Pdzrn3 – E3 ubiquitin-protein ligase PDZRN3, Rattus norvegicus

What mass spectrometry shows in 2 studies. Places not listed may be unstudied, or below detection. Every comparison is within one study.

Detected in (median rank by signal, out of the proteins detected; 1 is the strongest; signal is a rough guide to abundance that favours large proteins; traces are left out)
* cardiac fibroblasts; #680 of 2800 (1 study)
* heart primordium; #4800 of 7200 (1 study)

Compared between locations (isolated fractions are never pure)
* cardiac fibroblasts vs cardiomyocytes [Rattus norvegicus]: quantified only in fibroblasts (n=3)